## Trappc12 Trafficking protein particle complex subunit 12 in Mus musculus

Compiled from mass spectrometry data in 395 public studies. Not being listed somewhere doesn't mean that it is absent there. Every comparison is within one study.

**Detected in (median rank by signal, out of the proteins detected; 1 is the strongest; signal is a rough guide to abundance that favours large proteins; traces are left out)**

* primary neurons | no. 1100 of 9200 (1 study)
* MIN6 cells | no. 1100 of 8300 (1 study)
* blood myeloid cells | no. 1000 of 6000 (1 study)
* lineage-negative bone marrow cells | no. 1100 of 4000 (1 study)
* liver sinusoidal endothelial cells | no. 1400 of 6500 (1 study)
* Th17 cells | no. 1400 of 6000 (1 study)
* spinal cord macrophages | no. 1700 of 8400 (1 study)
* reticulocytes | no. 920 of 2500 (1 study)
* subcutaneous adipose tissue | no. 1500 of 6200 (2 studies, 1400 to 1700)
* glomeruli | no. 2000 of 9700 (1 study)
* B16-F10 cells | no. 1700 of 7400 (1 study)
* corpus callosum | no. 1500 of 5100 (2 studies, 910 to 2100)
* hippocampal neurons | no. 1800 of 7300 (2 studies, 520 to 3100)
* immortalized macrophages | no. 1600 of 4900 (1 study)
* visceral adipose tissue | no. 1800 of 6300 (2 studies, 1500 to 2100)
* colon epithelial cells | no. 2000 of 7300 (2 studies, 1800 to 2200)
* thalamus | no. 2200 of 8800 (1 study)
* midbrain | no. 1700 of 5100 (1 study)
* B cells | no. 2000 of 6800 (2 studies, 1500 to 2500)
* NSC-34 cells | no. 2000 of 6300 (1 study)
* ML-1 cells | no. 2100 of 7000 (1 study)
* activated B cells | no. 2200 of 7800 (2 studies, 960 to 3500)
* liver endothelial cells | no. 1600 of 4100 (1 study)
* MutuDC cells | no. 2000 of 6400 (1 study)
* spermatocytes | no. 2100 of 7000 (1 study)
* cortical astrocytes | no. 2100 of 6500 (1 study)
* forebrain | no. 2200 of 7600 (1 study)
* γδT17 cells | no. 2100 of 6100 (1 study)
* embryo head | no. 2300 of 7400 (1 study)
* kidney glomerulus | no. 2500 of 8800 (1 study)
* bone marrow-derived macrophages | no. 2200 of 6100 (9 studies, middle half 1700 to 2400)
* full-grown oocytes | no. 1700 of 3800 (2 studies, 1500 to 2000)
* lung neutrophils | no. 1800 of 4200 (1 study)
* N9 microglia | no. 2300 of 6300 (1 study)
* round spermatids | no. 2300 of 6100 (2 studies, 1900 to 2700)
* cecal submucosal edema | no. 1400 of 2100 (1 study)
* cardiomyocytes | no. 2300 of 5800 (2 studies, 1400 to 3100)
* prefrontal cortex | no. 2300 of 5600 (4 studies, 1800 to 2800)
* podocytes | no. 2200 of 5500 (2 studies, 2100 to 2400)
* testis | no. 2600 of 7200 (5 studies, 1500 to 3400)
* brown adipose tissue | no. 2200 of 5300 (6 studies, 1600 to 3600)
* cortical GFP-negative cells | no. 2100 of 4700 (1 study)
* MH22a cells | no. 2600 of 6300 (1 study)
* neural retina | no. 2600 of 6200 (2 studies, 2200 to 2900)
* aorta | no. 2200 of 4600 (2 studies, 1200 to 3200)
* gonadal adipose tissue | no. 2600 of 6400 (1 study)
* cerebral cortex | no. 2600 of 6600 (7 studies, 1900 to 4400)
* blood progenitor cells | no. 3000 of 8300 (1 study)
* tendon | no. 2000 of 3600 (1 study)
* bone marrow neutrophils | no. 2100 of 4200 (1 study)
* epididymal white adipose tissue | no. 2400 of 5500 (4 studies, 1500 to 3200)
* nucleus pulposus | no. 2100 of 4300 (1 study)
* mast cells | no. 2700 of 6600 (1 study)
* kidney tubules | no. 2600 of 6100 (2 studies, 2200 to 3000)
* distal colon | no. 2600 of 6000 (1 study)
* subcutaneous white adipose tissue | no. 2600 of 6100 (3 studies, 1800 to 2700)
* adipose tissue | no. 2700 of 6500 (1 study)
* blastocyst | no. 2200 of 4300 (2 studies, 1800 to 2500)
* cultured microglia | no. 2800 of 7000 (1 study)
* fibroblasts | no. 3000 of 7900 (1 study)
* spinal cord stem cell cultures | no. 2300 of 4900 (1 study)
* spleen | no. 3000 of 8100 (7 studies, 2300 to 4400)
* heart left ventricle | no. 2400 of 5100 (2 studies, 2100 to 2700)
* glomerulus | no. 2600 of 6100 (3 studies, 2400 to 3900)
* immortalized bone marrow-derived macrophages | no. 2500 of 5400 (2 studies, 2300 to 2700)
* pericytes | no. 2400 of 5000 (1 study)
* lung | no. 2800 of 6600 (11 studies, middle half 2500 to 3300)
* gonadal white adipocytes | no. 3000 of 7600 (1 study)
* Hoxb8-derived neutrophils | no. 2100 of 3900 (1 study)
* glomerular endothelial cells | no. 2200 of 4000 (1 study)
* ileum | no. 2700 of 6100 (1 study)
* spermatogonia | no. 2700 of 5900 (2 studies, 2600 to 2700)
* peritoneal exudate cells | no. 2400 of 4700 (1 study)
* proximal colon | no. 2700 of 5900 (1 study)
* spleen B cells | no. 2700 of 5900 (2 studies, 2500 to 2900)
* macrophages | no. 2600 of 5500 (2 studies, 2400 to 2800)
* muscle stem cells | no. 2700 of 5800 (2 studies, 2500 to 2900)
* retina | no. 2400 of 4600 (8 studies, middle half 1800 to 2600)
* cerebellum | no. 2900 of 6600 (5 studies, 2000 to 3900)
* striatum | no. 2700 of 5700 (7 studies, 1600 to 3300)
* microglia | no. 2800 of 6100 (8 studies, middle half 2100 to 3200)
* hepatocytes | no. 3000 of 7100 (2 studies, 1700 to 4300)
* alveolar macrophages | no. 2300 of 4000 (1 study)
* naive CD4+ T cells | no. 2300 of 4200 (2 studies, 2200 to 2500)
* peritoneal mast cells | no. 2500 of 4700 (1 study)
* cortex | no. 2700 of 5400 (2 studies, 2500 to 2900)
* B16 cells | no. 2700 of 5600 (1 study)
* brain | no. 2900 of 6000 (29 studies, middle half 2500 to 3100)
* Hoxb8-derived macrophages | no. 2700 of 5100 (2 studies, 2300 to 3000)
* dentate gyrus | no. 2600 of 4700 (1 study)
* stomach | no. 3300 of 7700 (3 studies, 3200 to 4300)
* oocytes | no. 2300 of 3700 (3 studies, 2100 to 3800)
* astrocytes | no. 3000 of 6200 (1 study)
* thymus | no. 3300 of 7900 (2 studies, 3200 to 3500)
* hippocampus | no. 2800 of 5300 (22 studies, middle half 2400 to 2900)
* pancreatic islets | no. 3200 of 7200 (4 studies, 2900 to 4200)
* sciatic nerve | no. 3200 of 7000 (3 studies, 3100 to 3600)
* lymph node T cells | no. 3200 of 7000 (1 study)
* AML cells | no. 2900 of 5600 (1 study)
* late 2-cell embryo | no. 2800 of 5200 (2 studies, 2300 to 3300)
* lung fibroblasts | no. 3200 of 7100 (1 study)
* cortical neurons (Mus musculus with West Nile virus) | no. 2700 of 4800 (1 study)
* Hoxb8 progenitor cells | no. 2700 of 4800 (1 study)
* CD4+ T cells | no. 3300 of 7100 (5 studies, 2600 to 4600)
* cultured hippocampal neurons | no. 2600 of 4400 (1 study)
* T cells | no. 3200 of 6800 (2 studies, 3200 to 3300)
* mini-oocytes | no. 3100 of 6000 (1 study)
* neuroblastoma tumor | no. 3600 of 8200 (2 studies, 3200 to 4000)
* gastruloids | no. 2800 of 5000 (1 study)
* bone marrow monocytes | no. 2600 of 4200 (1 study)
* gastric epithelial cells | no. 2600 of 4400 (1 study)
* pancreatic cancer organoids | no. 2800 of 5100 (1 study)
* brain endothelial cells | no. 2900 of 5500 (3 studies, 2100 to 3100)
* embryonic fibroblasts | no. 3200 of 6700 (13 studies, middle half 2900 to 3400)
* natural killer cells | no. 2700 of 4600 (2 studies, 2400 to 3000)
* Neuro-2a cells | no. 3400 of 7200 (2 studies)
* pancreas | no. 3400 of 7400 (2 studies, 3400 to 3500)
* C2C12 cells | no. 3100 of 6100 (2 studies)
* preosteoclasts | no. 3000 of 5600 (1 study)
* MII oocytes | no. 2900 of 5200 (2 studies, 2600 to 3200)
* bEnd.3 cells | no. 3000 of 5600 (1 study)
* posterior presomitic mesoderm | no. 3400 of 7400 (1 study)
* Hepa 1-6 cells | no. 3500 of 7800 (1 study)
* RAW264.7 cells | no. 3100 of 5700 (2 studies, 2900 to 3300)
* NIH-3T3 cells | no. 2900 of 5300 (6 studies, 2300 to 4000)
* cortical neurons | no. 3100 of 5800 (6 studies, 2500 to 4000)
* thoracic aorta | no. 3600 of 7900 (1 study)
* anterior presomitic mesoderm | no. 3500 of 7500 (1 study)
* marginal zone B cells | no. 2800 of 4900 (1 study)
* Th2 cells | no. 3500 of 7200 (1 study)
* splenic marginal zone B cells | no. 2900 of 4900 (1 study)
* hypothalamus | no. 3200 of 6200 (6 studies, 2100 to 3900)
* calvaria | no. 2800 of 4600 (1 study)
* pancreatic epithelial cells | no. 3000 of 5400 (1 study)
* liver | no. 3100 of 5700 (41 studies, middle half 2600 to 3500)
* heart | no. 3100 of 5700 (8 studies, middle half 2700 to 3300)
* dorsal root ganglion | no. 3700 of 7900 (3 studies, 2300 to 3900)
* soleus muscle | no. 2900 of 5000 (3 studies, 2600 to 3200)
* peritoneal macrophages | no. 3400 of 6800 (1 study)
* somites | no. 3600 of 7500 (1 study)
* late 1-cell embryo | no. 3000 of 5200 (2 studies, 2500 to 3500)
* cytotoxic T cells | no. 3400 of 6600 (5 studies, 2800 to 3700)
* BV-2 cells | no. 3300 of 6200 (3 studies, 2900 to 4200)
* BMA3.1A7 cells | no. 3200 of 5500 (1 study)
* CD8+ T cells | no. 3500 of 6800 (9 studies, middle half 3300 to 3700)
* kidney | no. 3300 of 5900 (16 studies, middle half 3000 to 3600)
* forearm bone | no. 3500 of 6400 (1 study)
* liver-recruited macrophages | no. 2900 of 4600 (1 study)
* IMG microglial cells | no. 3800 of 7700 (2 studies, 3700 to 4000)
* Pfa1 cells | no. 2800 of 4100 (1 study)
* colon | no. 4100 of 8800 (3 studies, 3800 to 4900)
* ovary | no. 3700 of 6900 (2 studies, 2600 to 4700)
* embryonic stem cells | no. 3500 of 6100 (11 studies, middle half 3200 to 3800)
* lung tumor | no. 3200 of 5000 (2 studies, 3000 to 3300)
* J774A.1 cells | no. 3400 of 5900 (1 study)
* forebrain excitatory neurons | no. 3100 of 4700 (1 study)
* bone marrow | no. 3900 of 7600 (2 studies, 3200 to 4600)
* large intestine | no. 3800 of 7300 (1 study)
* nucleus accumbens | no. 3300 of 5400 (1 study)
* activated splenocytes | no. 3200 of 5000 (1 study)
* embryo | no. 3300 of 5400 (2 studies, 3000 to 3700)
* hepatoma cells | no. 4300 of 8600 (1 study)
* Ba/F3 cells | no. 3400 of 5300 (2 studies, 3200 to 3600)
* small intestine | no. 3600 of 6000 (2 studies, 3000 to 4300)
* right atrium | no. 3500 of 5500 (2 studies, 3300 to 3700)
* diaphragm | no. 3700 of 6100 (1 study)
* left ventricle | no. 3300 of 5000 (2 studies, 3000 to 3600)
* pelvis | no. 3800 of 6100 (1 study)
* splenic red pulp macrophages | no. 3900 of 6400 (1 study)
* intestine | no. 4300 of 7800 (2 studies, 4000 to 4600)
* hematopoietic progenitor cells | no. 4000 of 6600 (1 study)
* tenocytes | no. 3900 of 6200 (1 study)
* LLC cells | no. 3700 of 5500 (1 study)
* jejunum | no. 4400 of 7600 (2 studies, 3400 to 5400)
* femur | no. 4000 of 6200 (1 study)
* cardiac outflow tract | no. 4000 of 6200 (1 study)
* head | no. 3900 of 5800 (1 study)
* LM3 cells | no. 3900 of 5800 (1 study)
* mammary xenograft tumor (Homo sapiens with Mus musculus) | no. 4900 of 8100 (1 study)

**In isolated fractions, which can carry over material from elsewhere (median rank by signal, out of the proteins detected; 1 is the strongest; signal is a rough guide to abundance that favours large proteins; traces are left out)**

* retina photoreceptor segments, photoreceptor segments | no. 170 of 3000 (1 study)
* retina outer nuclear layer, outer nuclear layer | no. 180 of 3200 (1 study)
* small intestinal epithelial cells, membranes | no. 460 of 6400 (1 study)
* small intestinal epithelial cells, cytosol | no. 550 of 4900 (1 study)
* bone marrow, cytoplasm | no. 850 of 7300 (1 study)
* bone marrow, membranes | no. 960 of 8500 (1 study)
* mesothelial cells, cytosol | no. 750 of 4200 (1 study)
* mesothelial cells, membranes | no. 1100 of 6000 (1 study)
* embryonic stem cells, chromatin | no. 1800 of 7900 (1 study)

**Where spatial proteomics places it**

* cytoplasm (UniProt gives endoplasmic reticulum and nucleus) | liver

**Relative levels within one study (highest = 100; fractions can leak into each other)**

* lung 100, gonadal adipose tissue 91, subcutaneous white adipose tissue 91, small intestine 74, down to heart 39
* sciatic nerve 100, dorsal spinal cord 93, dorsal root ganglion 80, paw skin 47
* fractions of neural stem cells: cytosol 100, whole 56, nucleus 22

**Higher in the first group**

* Pkp2 conditional knockout vs control — right ventricle of mice — 1.3x (n=5)

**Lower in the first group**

* anti-IgM + anti-CD40 + IL-4 (40 h) vs naive — B cells purified from lymph nodes of adult C57BL/6 mice — 1.6x (n=3)
* blastocyst vs full-grown oocyte — blastocysts from C57BL/6J female x PWK/PhJ male mice, cultured in vitro from 8-cell embryos vs full-grown oocytes of C57BL/6J female mice — 2.7x (n=2)
* CYLD-deficient vs wild-type, day 4 of reprogramming — mouse embryonic fibroblasts and early iPSC colonies during reprogramming with Yamanaka factors — 2x (n=3)
* Lonp1 siRNA knockdown vs non-targeting siRNA, both in Clpp knockout cells — immortalized mouse embryonic fibroblasts — quantified only in CLPP KO (n=3)
* 2iL to serum/LIF for 3 days vs 2iL — mouse E14Tg2a embryonic stem cells — 1.7x (n=3)
* 120 h vs 0 h — mouse embryonic stem cell-derived gastruloids — 1.5x (n=3)
* 4F mini-oocytes (day 21) vs in vivo fully grown oocytes — oocyte-like cells (mini-oocytes) induced in culture from mouse embryonic stem cells vs fully grown oocytes collected from ovaries of mice — 1.9x (n=3)
* 8F mini-oocytes (day 21) vs in vivo fully grown oocytes — oocyte-like cells (mini-oocytes) induced in culture from mouse embryonic stem cells vs fully grown oocytes collected from ovaries of mice — 1.7x (n=3)

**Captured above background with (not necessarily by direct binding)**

* astrocyte TurboID pull-down vs tdTomato control pull-down, both PBS-injected — streptavidin pull-downs of biotinylated proteins from cortex of adult mice with astrocyte-specific AAV expression — 3.8x (n=3)
* TGOLN BioID pull-down vs luciferase BioID control — BioID streptavidin pull-downs from cultured mouse cortical neurons — 2.6x (n=3)
* RACK2 pull-down vs beads without RACK2, both with 10 uM KIKIC peptide — pull-downs with avidin beads from mouse liver lysate — 2.6x (n=2)
* APEX2 labeling vs APEX2-negative control — streptavidin pull-downs from medial forebrain bundle of adult mice with APEX2 expressed in dopaminergic neurons — quantified only in MFB APEX2 (n=4)
* PSD-targeted TurboID vs no TurboID — streptavidin pull-downs from somatosensory cortex of Sim1-Cre mice (layer 5 PT neurons) — quantified only in Sim1 PSD (n=2)
* KLF5 antibody pull-down vs IgG control — anti-KLF5 and control IgG immunoprecipitations from mouse trophoblast stem cells — quantified only in TSC KLF5 (n=3)
* APEX2 labeling vs APEX2-negative control — streptavidin pull-downs from ventral midbrain of adult mice with APEX2 expressed in dopaminergic neurons — quantified only in VM APEX2 (n=4)

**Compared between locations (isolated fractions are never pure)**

* kidney vs brain — Mus musculus — 1.5x lower (n=2)
* kidney vs liver, ZT10 — Mus musculus nuclear extract — 1.7x higher (n=3)
* liver vs brain — Mus musculus — 1.4x lower (n=2)
* lung vs liver, ZT7 — Mus musculus nuclear extract — 2x higher (n=3)
* lung vs liver, ZT10 — Mus musculus nuclear extract — 2.4x higher (n=3)
* mesangial cells vs endothelial cells — Mus musculus — 1.6x lower (n=5)
* nucleus vs whole cell input — mouse neural stem cells — 2.5x lower (n=4)
* nucleus vs cytosol — mouse neural stem cells — 4.7x lower (n=4)
* TIS vs parental cell lysate — Mus musculus T-cell blasts — 14x higher (n=3)
* tendon vs central muscle — soleus muscle of mice, dissected into parts — 2.4x higher (n=4)
* tendon vs muscle-tendon junction — soleus muscle of mice, dissected into parts — 2.4x higher (n=4)

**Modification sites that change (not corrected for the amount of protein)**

* S114 phosphorylation (Q8K2L8): pilocarpine-induced status epilepticus vs mock treatment, both 24 h after, diazepam given to both — hippocampus of adult male C57BL/6N mice — 1.3x higher (n=4)
* S128 phosphorylation (Q8K2L8): BVD-523 vs no inhibitor, Erk1 R84S, day 3 — mouse NIH3T3 cell clones stably expressing human Erk1 — 2.7x higher (n=3)
* S15 phosphorylation (Q8K2L8): chronic insulin vs untreated, both insulin-stimulated — mouse 3T3-L1 adipocytes differentiated in culture — 2.1x higher (n=4)
* S17 phosphorylation (Q8K2L8): chronic insulin vs untreated, both insulin-stimulated — mouse 3T3-L1 adipocytes differentiated in culture — 2.1x higher (n=4)
* S234 phosphorylation (Q8K2L8): cisplatin (5 µM, 4 h) vs untreated — mouse embryonic stem cells grown in SILAC medium — 1.6x higher (n=6)
* S30 phosphorylation (Q8K2L8): insulin (100 nM, 10 min) vs no insulin, in dexamethasone-treated cells — mouse 3T3-L1 adipocytes differentiated in culture — 3.6x lower (n=4)
* S309 phosphorylation (Q8K2L8): dexamethasone vs untreated, both insulin-stimulated — mouse 3T3-L1 adipocytes differentiated in culture — 2x lower (n=4)
* S309 phosphorylation (Q8K2L8): antimycin A vs untreated, both insulin-stimulated — mouse 3T3-L1 adipocytes differentiated in culture — 2.1x lower (n=4)
* S309 phosphorylation (Q8K2L8): quizartinib (24 h) vs untreated — mouse Ba/F3 cells expressing FLT3-ITD with the insertion in the tyrosine kinase domain — 3.4x lower (n=4)
* S309 phosphorylation (Q8K2L8): HBSS starvation (1 h) vs fed DMEM, in ULK1-re-expressing cells — ULK1/ULK2 double knockout mouse embryonic fibroblasts — 1.5x higher (n=5)
* S309 phosphorylation (Q8K2L8): 32 °C vs 37 °C, both in 350 mOsm/l medium — quiescent primary lung fibroblasts from mice, grown to confluence in culture — 1.7x higher (n=2)
* S314 phosphorylation (Q8K2L8): dexamethasone vs untreated, both insulin-stimulated — mouse 3T3-L1 adipocytes differentiated in culture — 2.2x lower (n=4)
* S314 phosphorylation (Q8K2L8): JAK2 V617F vs wild-type JAK2, both untreated — mouse Ba/F3 pro-B cells expressing JAK2 — quantified only in V617F untreated (n=4)
* S314 phosphorylation (Q8K2L8): 4OHT induction of cRAF-ErT2 (2 h) vs non-induced, both with DMSO — Erk1-knockout, Erk2-null mouse embryonic stem cells expressing analogue-sensitive Erk2 Q103A and inducible cRAF-ErT2 — 2.1x higher (n=3)
* S314 phosphorylation (Q8K2L8): high KCl (56 mM, 5 min) vs low KCl (5.6 mM, 5 min) — cultured hippocampal neurons from mouse embryos (DIV21) — 1.6x lower (n=4)
* S314 phosphorylation (Q8K2L8): pilocarpine-induced status epilepticus vs mock treatment, both 24 h after, diazepam given to both — hippocampus of adult male C57BL/6N mice — 1.9x higher (n=4)
* S314 phosphorylation (Q8K2L8): Fgfr2 lacking exon 18 overexpression vs GFP — mouse NMuMG mammary epithelial cells stably expressing the indicated construct — 1.8x higher (n=4)
* S326 phosphorylation (Q8K2L8): high KCl (56 mM, 5 min) vs low KCl (5.6 mM, 5 min) — cultured hippocampal neurons from mouse embryos (DIV21) — 1.4x higher (n=4)
* S338 phosphorylation (Q8K2L8): BCNU and auranofin (2 h) vs untreated, both without insulin — 3T3-L1 adipocytes differentiated in culture from fibroblasts — 2.4x higher (n=4)
* S338 phosphorylation (Q8K2L8): insulin stimulation vs no insulin, both untreated — 3T3-L1 adipocytes differentiated in culture from fibroblasts — 3.7x higher (n=4)
* S338 phosphorylation (Q8K2L8): LY2090314 (100 nM, 20 min) vs DMSO — mouse 3T3-L1 adipocytes differentiated in culture — 1.5x higher (n=4)
* S338 phosphorylation (Q8K2L8): insulin (100 nM, 10 min) vs no insulin, in control cells — mouse 3T3-L1 adipocytes differentiated in culture — 3.3x higher (n=6)
* S338 phosphorylation (Q8K2L8): insulin (100 nM, 10 min) vs no insulin, in dexamethasone-treated cells — mouse 3T3-L1 adipocytes differentiated in culture — 3.2x higher (n=4)
* S338 phosphorylation (Q8K2L8): insulin (100 nM, 10 min) vs no insulin, in TNF-treated cells — mouse 3T3-L1 adipocytes differentiated in culture — 3x higher (n=4); this study has 2 more such comparisons
* S338 phosphorylation (Q8K2L8): MEK inhibitor vs DMSO — mouse Ba/F3 pro-B cells expressing JAK2 V617F — quantified only in DMSO (n=4)
* S338 phosphorylation (Q8K2L8): Ybx1 shRNA knockdown vs non-targeting shRNA — mouse Ba/F3 pro-B cells expressing JAK2 V617F — 2x lower (n=4)
* S338 phosphorylation (Q8K2L8): quizartinib (24 h) vs untreated — mouse Ba/F3 cells expressing FLT3-ITD with the insertion in the juxtamembrane domain — 1.9x lower (n=4)
* S338 phosphorylation (Q8K2L8): HBSS starvation (1 h) vs fed DMEM, in ULK1-re-expressing cells — ULK1/ULK2 double knockout mouse embryonic fibroblasts — 1.6x lower (n=5)
* T130 phosphorylation (Q8K2L8): dexamethasone vs untreated, both insulin-stimulated — mouse 3T3-L1 adipocytes differentiated in culture — 2.1x lower (n=4)
* T130 phosphorylation (Q8K2L8): HBSS starvation (1 h) vs fed DMEM, in ULK1-re-expressing cells — ULK1/ULK2 double knockout mouse embryonic fibroblasts — 1.5x higher (n=5)
* T302 phosphorylation (Q8K2L8): 4OHT induction of cRAF-ErT2 (2 h) vs non-induced, both with DMSO — Erk1-knockout, Erk2-null mouse embryonic stem cells expressing analogue-sensitive Erk2 Q103A and inducible cRAF-ErT2 — 2.1x higher (n=3)
* T302 phosphorylation (Q8K2L8): 1-NM-PP1 vs DMSO pretreatment, both with 4OHT induction — Erk1-knockout, Erk2-null mouse embryonic stem cells expressing analogue-sensitive Erk2 Q103A and inducible cRAF-ErT2 — 1.6x lower (n=3)
* T313 phosphorylation (Q8K2L8): pilocarpine-induced status epilepticus vs mock treatment, both 4 h after, diazepam given to both — hippocampus of adult male C57BL/6N mice — 2.1x higher (n=4)